Title: Xenopus tropicalis Glutathione S-transferase (LOC101730710)

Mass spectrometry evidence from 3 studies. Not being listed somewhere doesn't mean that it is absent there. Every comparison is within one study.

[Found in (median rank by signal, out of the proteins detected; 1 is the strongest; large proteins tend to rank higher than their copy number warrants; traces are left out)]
toe tip with claw: no. 70 of 2100 (1 study)
toe tip: no. 180 of 2300 (1 study)
back skin: no. 240 of 2100 (1 study)
embryo: no. 690 of 1900 (1 study)

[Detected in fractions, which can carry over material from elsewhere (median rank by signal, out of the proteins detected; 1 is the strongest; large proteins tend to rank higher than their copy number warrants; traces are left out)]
skin, stratum corneum: no. 300 of 1200 (1 study)

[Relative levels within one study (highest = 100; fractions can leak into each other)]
toe tip with claw 100, toe tip 45, back skin 44

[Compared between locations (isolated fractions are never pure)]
clawed inner toe tips vs back skin, in Xenopus tropicalis: 2.3x higher (n=3)